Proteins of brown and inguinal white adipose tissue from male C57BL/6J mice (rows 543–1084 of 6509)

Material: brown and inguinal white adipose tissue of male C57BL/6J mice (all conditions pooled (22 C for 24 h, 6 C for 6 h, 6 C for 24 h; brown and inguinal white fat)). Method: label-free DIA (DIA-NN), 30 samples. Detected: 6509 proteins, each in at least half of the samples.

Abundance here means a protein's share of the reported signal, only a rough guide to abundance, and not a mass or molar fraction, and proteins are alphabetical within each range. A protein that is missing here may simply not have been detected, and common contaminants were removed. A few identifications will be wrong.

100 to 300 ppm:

• 2310009B15Rik
• Abcd2
• Abcd3
• Abhd11
• Abhd14b
• Abhd4
• Abhd5
• Acaa1a
• Acad11
• Acad12
• Acad8
• Acad9
• Acot11
• Acot9
• Acp1
• Acp5
• Acp6
• Acsl5
• Acsm3
• Acss1
• Acss2
• Acss3
• Acta1
• Actn1
• Actr3
• Actr5
• Acyp2
• Adhfe1
• Adissp
• Adk
• Afg1l
• Afg3l2
• Afm
• Agk
• Agl
• Ahcy
• Ahcyl1
• Ahnak2
• Ahsa1
• Aifm2
• Ak1
• Akap1
• Akr1a1
• Akr1b10
• Akr1b8
• Akr1e2
• Alad
• Aldh1a7
• Aldh3b2
• Ambp
• Anp32a
• Anp32b
• Anxa1
• Anxa4
• Anxa7
• Ap2a2
• Ap2b1
• Apoe
• Apool
• Arl1
• Arl8a
• Arl8b
• Arpc1b
• Arpc2
• Arpc5
• Arpin
• Asns
• Asph
• Atad3a
• Atic
• Atl3
• Atox1
• Atp1a1
• Atp1b1
• Atp1b3
• Atp2a1
• Atp2a2
• Atp5f1e
• Atp5mg
• Atp5mk
• Atp5pd
• Atp6v1a
• Atp6v1b2
• Azgp1
• Bckdhb
• Bcl2l13
• Bpnt1
• C1qb
• C5
• Ca1
• Ca4
• Ca5b
• Calu
• Cand1
• Canx
• Cap1
• Capg
• Capn2
• Capza1
• Capza2
• Capzb
• Cask
• Caskin2
• Cav2
• Cavin3
• Cbr2
• Cct2
• Cct3
• Cct5
• Cct6a
• Cct7
• Cdc37
• Cfd
• Cfh
• Chp1
• Chpt1
• Ckb
• Ckm
• Clic1
• Clpp
• Cluh
• Cma1
• Cmpk1
• Cndp2
• Col5a2
• Col5a3
• Comt
• Copa
• Copb1
• Copb2
• Coq3
• Coro1b
• Cox7a2l
• Cp
• Cpa3
• Csad
• Csrp1
• Cstb
• Cyb5b
• Cyp4b1
• D3Ertd751e
• Dad1
• Dars1
• Dctn2
• Ddb1
• Ddx3x
• Ddx5
• Dhrs7
• Dhrs7b
• Dhx9
• Dnaja3
• Dnm1l
• Dnm2
• Dnm3
• Dnpep
• Dpep1
• Dpm1
• Dstn
• Dusp3
• Dync1h1
• Dync1li1
• Dynll2
• Echdc2
• Eci2
• Ecsit
• Ehhadh
• Eif1/Eif1b
• Eif2a
• Eif2s1
• Eif3f
• Eif3h
• Eif4a2
• Eif4e
• Eif4g2
• Eif4h
• Elavl1
• Elob
• Eloc
• Emc7
• Epb41
• Epb41l2
• Erlin2
• Erp29
• Esyt1
• Fahd2a
• Fam162a
• Fat1
• Fbl
• Fbln5
• Fhl1
• Fitm2
• Flna
• Flnc
• Fn1
• Fscn1
• Fus
• G3bp1
• Galm
• Gars1
• Gbe1
• Gcdh
• Gda
• Gdi1
• Gk
• Glo1
• Glod4
• Gmpr
• Gna11
• Gna13
• Gnai1
• Gnaq
• Got2
• Gpd1l
• Gpt
• Gsta3
• Gstk1
• Gstm2
• Gstm5
• Gstt1
• Gstt3
• Gtf3c4
• Gyg1
• Gys1
• Gys2
• H1-1
• H6pd
• Hacd2
• Hagh
• Hars1
• Hdhd2
• Hdlbp
• Higd1a
• Hmgb1
• Hnrnpa1
• Hnrnpab
• Hnrnpc
• Hnrnpm
• Hp1bp3
• Hprt1
• Hrg
• Hsdl2
• Hspa12b
• Hspa4
• Htra2
• Hyou1
• Iah1
• Icam1
• Ighm
• Impa1
• Isg15
• Isoc1
• Itga7
• Itgb1
• Itih2
• Itih4
• Kgd4
• Kpnb1
• Kras
• Kyat3
• Lama2
• Lama4
• Lamb2
• Lasp1
• Lcp1
• Ldhd
• Lmnb1
• Lnpep
• Lonp1
• Lpl
• Lrrc59
• Lta4h
• Lypla1
• Macroh2a1
• Maoa
• Mat2a
• Mbp
• Mcee
• Mecr
• Micos13
• Mlec
• Mlycd
• Mob4
• Mpc1
• Mpp1
• Mrc1
• Mri1
• Msra
• Mtch1
• Mthfd1
• Mtnd4
• Mtpn
• Mtx1
• Mtx2
• Mvp
• Mydgf
• Myh4
• Myl12a
• Mylk
• Nars1
• Naxe
• Ndufa3
• Ndufaf2
• Ndufb1
• Ndufb4
• Ndufb6
• Ndufb7
• Ndufv3
• Neb
• Nedd4
• Nes
• Nexn
• Nfia
• Nfu1
• Nid2
• Nit1
• Nit2
• Nono
• Nptn
• Nucb1
• Nudt5
• Nup160
• Nup85
• Nup93
• Oat
• Ola1
• Opa1
• Oplah
• Oxct1
• Pabpc4
• Pak2
• Parva
• Pcyox1
• Pcyt1a
• Pcyt2
• Pdcd6
• Pdcd6ip
• Pdia4
• Pdk4
• Pdxk
• Pgrmc1
• Pgrmc2
• Phgdh
• Picalm
• Pin1
• Pip4k2a
• Pitpnm1
• Plaa
• Plpbp
• Pls3
• Plxna4
• Pmm2
• Pon3
• Postn
• Ppa2
• Ppid
• Ppp1ca
• Ppp1cb
• Ppp1r7
• Ppp2ca
• Ppp2r5a
• Prdm16
• Prg2
• Prkcsh
• Prpf8
• Psma2
• Psma3
• Psma4
• Psma5
• Psma6
• Psmb1
• Psmb2
• Psmb3
• Psmb4
• Psmb6
• Psmc1
• Psmc2
• Psmc4
• Psmc5
• Psmd14
• Psmd2
• Psmd8
• Psme2
• Ptbp1
• Ptges2
• Ptgr3
• Ptma
• Pts
• Puf60
• Pura
• Rab14
• Rab1b
• Rab2a
• Rab35
• Rab6a
• Ralb
• Rap1a
• Rbbp7
• Rbmx
• Rmdn3
• Rnh1
• Romo1
• Rpe
• Rpl10
• Rpl15
• Rpl17
• Rpl18
• Rpl18a
• Rpl19
• Rpl24
• Rpl28
• Rpl3
• Rpl31
• Rpl35
• Rpl35a
• Rpl36
• Rpl38
• Rpn2
• Rps10
• Rps17
• Rps21
• Rps28
• Rps5
• Rps7
• Rras
• Rrbp1
• Rsu1
• Rtn3
• S100a4
• S100a6
• Sacm1l
• Samhd1
• Sar1a
• Sars1
• Sec11a
• Sec22b
• Septin11
• Septin2
• Septin7
• Serpinb6
• Serpinf2
• Serping1
• Sf3b1
• Sfpq
• Sfxn1
• Sfxn5
• Sgcd
• Sgce
• Sgpl1
• Sgta
• Sh3bgrl
• Sh3bgrl3
• Slc1a5
• Slc25a22
• Slc25a35
• Slc25a42
• Slc25a51
• Slc2a4
• Slc3a2
• Slc4a4
• Snrpb/Snrpn
• Snrpd3
• Sntb1
• Snx2
• Snx3
• Sod3
• Sorbs1
• Sqor
• Sri
• Srsf1
• Srsf2
• Srsf3
• Srsf5
• Ssr1
• Steap4
• Stip1
• Stt3b
• Sub1
• Sumo2
• Suox
• Surf4
• Syncrip
• Synj2bp
• Tagln
• Tagln2
• Tapbp
• Tcp1
• Tgfbi
• Tgm2
• Timm17b
• Timm23
• Timm44
• Timm50
• Tinagl1
• Tln1
• Tmco1
• Tmed10
• Tmed4
• Tmed5
• Tmem109
• Tmem11
• Tmem143
• Tmt1a
• Tns1
• Tnxb
• Tomm40
• Tpm1
• Tpm4
• Tpp1
• Tpt1
• Trappc3
• Trim28
• Tuba8
• Tubb5
• Txndc17
• Txnl1
• Txnrd1
• Uba2
• Ube2d2
• Ube2k
• Ube2n
• Uck1
• Ucp3
• Uggt1
• Ugt1a6
• Uqcrh
• Urod
• Usp24
• Usp4
• Utrn
• Vamp3
• Vapa
• Vapb
• Vars1
• Vma21
• Vps13c
• Vps29
• Vps35
• Vtn
• Vwa8
• Wdr7
• Xdh
• Ywhah